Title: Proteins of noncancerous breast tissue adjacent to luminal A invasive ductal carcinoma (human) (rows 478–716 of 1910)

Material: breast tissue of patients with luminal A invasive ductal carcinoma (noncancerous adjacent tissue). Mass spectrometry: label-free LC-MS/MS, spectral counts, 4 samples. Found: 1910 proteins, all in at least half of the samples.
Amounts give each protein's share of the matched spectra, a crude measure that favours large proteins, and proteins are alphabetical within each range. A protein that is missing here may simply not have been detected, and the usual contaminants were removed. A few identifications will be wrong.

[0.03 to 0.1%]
  Putative protein-lysine deacylase ABHD14B (ABHD14B) [Q96IU4]
  Medium-chain specific acyl-CoA dehydrogenase, mitochondrial (ACADM) [P11310]
  Cytoplasmic aconitate hydratase (ACO1) [P21399]
  Long-chain-fatty-acid--CoA ligase 1 (ACSL1) [P33121]
  Anterior gradient protein 2 homolog (AGR2/AGR3) [O95994]
  Angiotensinogen (AGT) [P01019]
  Adenylate kinase isoenzyme 1 (AK1/AK5) [P00568]
  Adenylate kinase 2, mitochondrial (AK2) [P54819]
  Aflatoxin B1 aldehyde reductase member 2 (AKR7A2) [O43488]
  CD166 antigen (ALCAM) [Q13740]
  Retinal dehydrogenase 2 (ALDH1A2/ALDH1A1/ALDH1B1/…) [O94788]
  Annexin A7 (ANXA7) [P20073]
  DNA repair nuclease/redox regulator APEX1 (APEX1) [P27695]
  ADP-ribosylation factor 3 (ARF3/ARF1) [P61204]
  Rho GDP-dissociation inhibitor 2 (ARHGDIB) [P52566]
  Actin-related protein 2/3 complex subunit 1B (ARPC1B) [O15143]
  Actin-related protein 2/3 complex subunit 2 (ARPC2) [O15144]
  Acid ceramidase (ASAH1) [Q13510]
  ATP synthase F(1) complex subunit gamma, mitochondrial (ATP5F1C) [P36542]
  ATP synthase peripheral stalk subunit d, mitochondrial (ATP5PD) [O75947]
  V-type proton ATPase catalytic subunit A (ATP6V1A) [P38606]
  Beta-2-microglobulin (B2M) [P61769]
  Complement component C8 alpha chain (C8A) [P07357]
  Complement component C9 (C9) [P02748]
  Carbonic anhydrase 2 (CA2) [P00918]
  Calumenin (CALU) [O43852]
  Cullin-associated NEDD8-dissociated protein 1 (CAND1) [Q86VP6]
  Calpain small subunit 1 (CAPNS1/CAPNS2) [P04632]
  F-actin-capping protein subunit beta (CAPZB) [P47756]
  CD59 glycoprotein (CD59) [P13987]
  Cadherin-1 (CDH1) [P12830]
  Liver carboxylesterase 1 (CES1/CES1P1) [P23141]
  Complement factor H-related protein 2 (CFHR2/CFHR1) [P36980]
  Complement factor I (CFI) [P05156]
  Creatine kinase B-type (CKB) [P12277]
  Tetranectin (CLEC3B) [P05452]
  UMP-CMP kinase (CMPK1) [P30085]
  Collagen alpha-1(XI) chain (COL11A1/COL5A1) [P12107]
  Coatomer subunit beta' (COPB2) [P35606]
  Coronin-1A (CORO1A) [P31146]
  Coronin-1B (CORO1B) [Q9BR76]
  Cytochrome c oxidase subunit 6B1 (COX6B1) [P14854]
  Probable carboxypeptidase X1 (CPXM1) [Q96SM3]
  Cysteine-rich protein 2 (CRIP2) [P52943]
  Citrate synthase, mitochondrial (CS) [O75390]
  Casein kinase II subunit alpha (CSNK2A1/CSNK2A3) [P68400]
  Cytochrome c (CYCS) [P99999]
  Dynactin subunit 1 (DCTN1) [Q14203]
  Dolichyl-diphosphooligosaccharide--protein glycosyltransferase 48 kDa subunit (DDOST) [P39656]
  2,4-dienoyl-CoA reductase [(3E)-enoyl-CoA-producing], mitochondrial (DECR1) [Q16698]
  Dihydrolipoyllysine-residue succinyltransferase component of 2-oxoglutarate dehydrogenase complex, mitochondrial (DLST) [P36957]
  Dynamin-2 (DNM2/DNM1/DNM3) [P50570]
  Aspartyl aminopeptidase (DNPEP) [Q9ULA0]
  Destrin (DSTN) [P60981]
  Elongation factor 1-delta (EEF1D) [P29692]
  EH domain-containing protein 1 (EHD1) [Q9H4M9]
  Endoplasmic reticulum resident protein 29 (ERP29) [P30040]
  Electron transfer flavoprotein subunit alpha, mitochondrial (ETFA) [P13804]
  Phenylalanine--tRNA ligase beta subunit (FARSB) [Q9NSD9]
  rRNA 2'-O-methyltransferase fibrillarin (FBL) [P22087]
  Fructose-1,6-bisphosphatase 1 (FBP1) [P09467]
  Fermitin family homolog 2 (FERMT2) [Q96AC1]
  Filamin-C (FLNC) [Q14315]
  Ferritin heavy chain (FTH1) [P02794]
  Lactoylglutathione lyase (GLO1) [Q04760]
  Guanine nucleotide-binding protein G(I)/G(S)/G(T) subunit beta-3 (GNB3/GNB1/GNB2/…) [P16520]
  Glycerol-3-phosphate dehydrogenase [NAD(+)], cytoplasmic (GPD1) [P21695]
  Glutathione S-transferase kappa 1 (GSTK1) [Q9Y2Q3]
  Glutathione S-transferase Mu 2 (GSTM2/GSTM4) [P28161]
  Glutathione S-transferase Mu 3 (GSTM3) [P21266]
  Glutathione S-transferase omega-1 (GSTO1) [P78417]
  Beta-glucuronidase (GUSB) [P08236]
  Histone H1.10 (H1-10) [Q92522]
  Hepatoma-derived growth factor (HDGF) [P51858]
  3-hydroxyisobutyrate dehydrogenase, mitochondrial (HIBADH) [P31937]
  Adenosine 5'-monophosphoramidase HINT1 (HINT1) [P49773]
  Hexokinase-1 (HK1/HKDC1) [P19367]
  HLA class I histocompatibility antigen, A alpha chain (HLA-A) [P04439]
  Hydroxymethylglutaryl-CoA synthase, mitochondrial (HMGCS2) [P54868]
  Heterogeneous nuclear ribonucleoprotein H2 (HNRNPH2) [P55795]
  Heterogeneous nuclear ribonucleoprotein H3 (HNRNPH3) [P31942]
  3-hydroxyacyl-CoA dehydrogenase type-2 (HSD17B10) [Q99714]
  Heat shock 70 kDa protein 4 (HSPA4) [P34932]
  Heat shock 70 kDa protein 4L (HSPA4L/HSPH1) [O95757]
  Hypoxia up-regulated protein 1 (HYOU1) [Q9Y4L1]
  Immunoglobulin heavy variable 3-21 (IGHV3-21/IGHV3-43/IGHV3-20/…) [A0A0B4J1V1]
  MICOS complex subunit MIC60 (IMMT) [Q16891]
  Ras GTPase-activating-like protein IQGAP2 (IQGAP2) [Q13576]
  Lysine--tRNA ligase (KARS1) [Q15046]
  Importin subunit beta-1 (KPNB1) [Q14974]
  Mitogen-activated protein kinase 1 (MAPK1) [P28482]
  Microfibrillar-associated protein 5 (MFAP5) [Q13361]
  Macrophage migration inhibitory factor (MIF) [P14174]
  C-1-tetrahydrofolate synthase, cytoplasmic (MTHFD1) [P11586]
  Myotrophin (MTPN) [P58546]
  Myopalladin (MYPN/PALLD) [Q86TC9]
  N-acetylneuraminate-9-phosphate synthase (NANS) [Q9NR45]
  Nestin (NES) [P48681]
  Nucleolar protein 56 (NOP56) [O00567]
  Puromycin-sensitive aminopeptidase-like protein (NPEPPSL1/NPEPPS) [A6NEC2]
  Platelet-activating factor acetylhydrolase IB subunit beta (PAFAH1B1) [P43034]
  Poly [ADP-ribose] polymerase 1 (PARP1) [P09874]
  Protein-L-isoaspartate(D-aspartate) O-methyltransferase (PCMT1) [P22061]
  Programmed cell death protein 4 (PDCD4) [Q53EL6]
  Programmed cell death protein 6 (PDCD6) [O75340]
  Pyruvate dehydrogenase E1 component subunit beta, mitochondrial (PDHB) [P11177]
  PDZ and LIM domain protein 5 (PDLIM5) [Q96HC4]
  6-phosphogluconolactonase (PGLS) [O95336]
  Protein PML (PML) [P29590]
  Serum paraoxonase/arylesterase 1 (PON1) [P27169]
  Serine/threonine-protein phosphatase PP1-gamma catalytic subunit (PPP1CC/PPP1CB) [P36873]
  Peroxiredoxin-4 (PRDX4) [Q13162]
  Pre-mRNA-processing-splicing factor 8 (PRPF8) [Q6P2Q9]
  Prosaposin (PSAP) [P07602]
  Proteasome subunit alpha type-1 (PSMA1) [P25786]
  Proteasome subunit alpha type-2 (PSMA2) [P25787]
  Proteasome subunit alpha type-5 (PSMA5) [P28066]
  Proteasome subunit alpha type-6 (PSMA6) [P60900]
  Proteasome subunit alpha type-7 (PSMA7/PSMA8) [O14818]
  26S proteasome regulatory subunit 6A (PSMC3) [P17980]
  26S proteasome regulatory subunit 6B (PSMC4) [P43686]
  Proteasome activator complex subunit 1 (PSME1) [Q06323]
  Proteasome activator complex subunit 2 (PSME2) [Q9UL46]
  Pleiotrophin (PTN) [P21246]
  Ras-related protein Rap-1b-like protein (RAP1BL/RAP1B/RAP1A) [A6NIZ1]
  Histone-binding protein RBBP4 (RBBP4/RBBP7) [Q09028]
  RNA-binding motif protein, X-linked-like-2 (RBMXL2/RBMX/RBMXL1) [O75526]
  Reticulocalbin-1 (RCN1) [Q15293]
  Rho-related GTP-binding protein RhoC (RHOC/RHOA) [P08134]
  Aminopeptidase B (RNPEP) [Q9H4A4]
  Large ribosomal subunit protein uL16 (RPL10/RPL10L) [P27635]
  Large ribosomal subunit protein eL13 (RPL13) [P26373]
  Large ribosomal subunit protein eL15 (RPL15) [P61313]
  Large ribosomal subunit protein eL21 (RPL21) [P46778]
  Large ribosomal subunit protein uL14 (RPL23) [P62829]
  Large ribosomal subunit protein uL24 (RPL26/RPL26L1) [P61254]
  Large ribosomal subunit protein uL15 (RPL27A) [P46776]
  Large ribosomal subunit protein uL30 (RPL7) [P18124]
  Dolichyl-diphosphooligosaccharide--protein glycosyltransferase subunit 2 (RPN2) [P04844]
  Small ribosomal subunit protein eS10 (RPS10) [P46783]
  Small ribosomal subunit protein uS17 (RPS11) [P62280]
  Small ribosomal subunit protein uS11 (RPS14) [P62263]
  Small ribosomal subunit protein uS13 (RPS18) [P62269]
  Small ribosomal subunit protein uS5 (RPS2) [P15880]
  Small ribosomal subunit protein uS10 (RPS20) [P60866]
  Small ribosomal subunit protein eS25 (RPS25) [P62851]
  Small ribosomal subunit protein uS7 (RPS5) [P46782]
  Small ribosomal subunit protein eS6 (RPS6) [P62753]
  Small ribosomal subunit protein uS4 (RPS9) [P46781]
  RNA-splicing ligase RtcB homolog (RTCB) [Q9Y3I0]
  Reticulon-4 (RTN4) [Q9NQC3]
  Sterol carrier protein 2 (SCP2) [P22307]
  14-3-3 protein sigma (SFN) [P31947]
  S-phase kinase-associated protein 1 (SKP1) [P63208]
  Small nuclear ribonucleoprotein Sm D2 (SNRPD2) [P62316]
  Sorbin and SH3 domain-containing protein 2 (SORBS2) [O94875]
  Sulfide:quinone oxidoreductase, mitochondrial (SQOR) [Q9Y6N5]
  Signal recognition particle 14 kDa protein (SRP14) [P37108]
  Lupus La protein (SSB) [P05455]
  Activated RNA polymerase II transcriptional coactivator p15 (SUB1) [P53999]
  Protein-glutamine gamma-glutamyltransferase 2 (TGM2) [P21980]
  Talin-2 (TLN2) [Q9Y4G6]
  Tensin-1 (TNS1) [Q9HBL0]
  Tropomyosin beta chain (TPM2) [P07951]
  Nucleoprotein TPR (TPR) [P12270]
  Thymidine phosphorylase (TYMP) [P19971]
  UDP-glucose:glycoprotein glucosyltransferase 1 (UGGT1) [Q9NYU2]
  UTP--glucose-1-phosphate uridylyltransferase (UGP2) [Q16851]
  Ubiquitin carboxyl-terminal hydrolase 5 (USP5) [P45974]
  Utrophin (UTRN) [P46939]
  Valine--tRNA ligase (VARS1) [P26640]
  Non-selective voltage-gated ion channel VDAC2 (VDAC2) [P45880]
  von Willebrand factor A domain-containing protein 1 (VWA1) [Q6PCB0]
  14-3-3 protein gamma (YWHAG) [P61981]
  14-3-3 protein theta (YWHAQ) [P27348]
  Zyxin (ZYX) [Q15942]

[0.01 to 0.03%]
  Alanine--tRNA ligase, cytoplasmic (AARS1) [P49588]
  Alpha-centractin (ACTR1A) [P61163]
  Gamma-adducin (ADD3) [Q9UEY8]
  Aldo-keto reductase family 1 member B1 (AKR1B1) [P15121]
  Methylmalonate-semialdehyde/malonate-semialdehyde dehydrogenase [acylating], mitochondrial (ALDH6A1) [Q02252]
  AP-2 complex subunit alpha-1 (AP2A1) [O95782]
  Rho GTPase-activating protein 1 (ARHGAP1) [Q07960]
  Atlastin-3 (ATL3) [Q6DD88]
  Complement C1q subcomponent subunit B (C1QB) [P02746]
  Complement component C8 beta chain (C8B) [P07358]
  Caveolae-associated protein 2 (CAVIN2) [O95810]
  Calponin-2 (CNN2) [Q99439]
  Coatomer subunit beta (COPB1) [P53618]
  Aspartate--tRNA ligase, cytoplasmic (DARS1) [P14868]
  ATP-dependent RNA helicase DHX15 (DHX15/DHX16/DHX8) [O43143]
  116 kDa U5 small nuclear ribonucleoprotein component (EFTUD2) [Q15029]
  Endoplasmic reticulum resident protein 44 (ERP44) [Q9BS26]
  Four and a half LIM domains protein 2 (FHL2) [Q14192]
  Glyoxalase domain-containing protein 4 (GLOD4) [Q9HC38]
  Aspartate aminotransferase, mitochondrial (GOT2) [P00505]
  Glutathione peroxidase 3 (GPX3) [P22352]
  Histone H2A.Z (H2AZ1/H2AZ2) [P0C0S5]
  Non-histone chromosomal protein HMG-17 (HMGN2/HMGN3) [P05204]
  Heterogeneous nuclear ribonucleoprotein A0 (HNRNPA0) [Q13151]
  Heterogeneous nuclear ribonucleoprotein U-like protein 1 (HNRNPUL1) [Q9BUJ2]
  Heat shock protein beta-6 (HSPB6) [O14558]
  Immunoglobulin lambda variable 3-9 (IGLV3-9/IGLV3-21) [A0A075B6K5]
  Leucine--tRNA ligase, cytoplasmic (LARS1) [Q9P2J5]
  LIM and SH3 domain protein 1 (LASP1) [Q14847]
  Cell surface glycoprotein MUC18 (MCAM) [P43121]
  Protein Niban 1 (NIBAN1) [Q9BZQ8]
  Prenylcysteine oxidase 1 (PCYOX1) [Q9UHG3]
  PDZ and LIM domain protein 4 (PDLIM4) [P50479]
  ATP-dependent 6-phosphofructokinase, muscle type (PFKM) [P08237]
  Phosphopentomutase (PGM2) [Q96G03]
  Mitochondrial-processing peptidase subunit beta (PMPCB/UQCRC1) [O75439]
  Inorganic pyrophosphatase 2, mitochondrial (PPA2) [Q9H2U2]
  26S proteasome non-ATPase regulatory subunit 1 (PSMD1) [Q99460]
  Transcriptional activator protein Pur-alpha (PURA) [Q00577]
  Dihydropteridine reductase (QDPR) [P09417]
  Ras-related protein Rab-11A (RAB11A/RAB11B) [P62491]
  UV excision repair protein RAD23 homolog B (RAD23B) [P54727]
  DNA repair protein RAD50 (RAD50) [Q92878]
  Retinol-binding protein 4 (RBP4) [P02753]
  Replication protein A 70 kDa DNA-binding subunit (RPA1) [P27694]
  Large ribosomal subunit protein eL18 (RPL18) [Q07020]
  Large ribosomal subunit protein eL32 (RPL32) [P62910]
  Small ribosomal subunit protein uS19 (RPS15) [P62841]
  Small ribosomal subunit protein uS12 (RPS23) [P62266]
  Ras suppressor protein 1 (RSU1) [Q15404]
  RuvB-like 1 (RUVBL1) [Q9Y265]
  Protein S100-A6 (S100A6) [P06703]
  Protein S100-A9 (S100A9) [P06702]
  Septin-6 (SEPTIN6/SEPTIN11) [Q14141]
  Structural maintenance of chromosomes protein 1A (SMC1A) [Q14683]
  Vinexin (SORBS3) [O60504]
  Succinate--CoA ligase [ADP/GDP-forming] subunit alpha, mitochondrial (SUCLG1) [P53597]
  SUN domain-containing protein 2 (SUN2) [Q9UH99]
  Thrombospondin-1 (THBS1) [P07996]
  Tropomodulin-1 (TMOD1) [P28289]
  Translationally-controlled tumor protein (TPT1) [P13693]
  Tubulin beta-8 chain (TUBB8) [Q3ZCM7]
  Polyubiquitin-B (UBB/UBC/RPS27A/…) [P0CG47]